PE P-15:0_20:4

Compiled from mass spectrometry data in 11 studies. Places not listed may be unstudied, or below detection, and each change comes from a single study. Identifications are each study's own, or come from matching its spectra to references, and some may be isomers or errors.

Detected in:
ear skin (Mus musculus)	2 studies
blood plasma (Mus musculus)	2 studies
blood plasma (Homo sapiens)	1 study
U2OS cells (Homo sapiens)	1 study
HT-1080 cells (Homo sapiens)	1 study
heart (Mus musculus)	1 study
lung (Mus musculus)	1 study
mPDAC1 cells (Mus musculus)	1 study
pancreatic cancer cells (Mus musculus)	1 study

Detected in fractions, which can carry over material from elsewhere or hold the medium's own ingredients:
skeletal muscle, mitochondria (Homo sapiens)	1 study
kidney cortex, mitochondria (Rattus norvegicus)	1 study

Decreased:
swim training (4 weeks) vs non-swimming [blood plasma of adult male FVB/N mice]: 1.8× (n=6)
Fads2 knockout vs wild type [ear skin of 8-10 week old male C57BL/6J mice]: 3× (n=3)
Spade vs wild type at 10 weeks [ear skin of mice at 10 weeks of age]: 1.9× (n=3)
arginine supplementation (1.149 mM) vs none, in TIFM with lipid-replete serum [KrasG12D; Trp53-null mouse pancreatic ductal adenocarcinoma cells (mPDAC1) cultured in TIFM supplemented with 1.149 mM arginine vs KrasG12D; Trp53-null mouse pancreatic ductal adenocarcinoma cells (mPDAC1) cultured in TIFM]: 1.9× (n=3)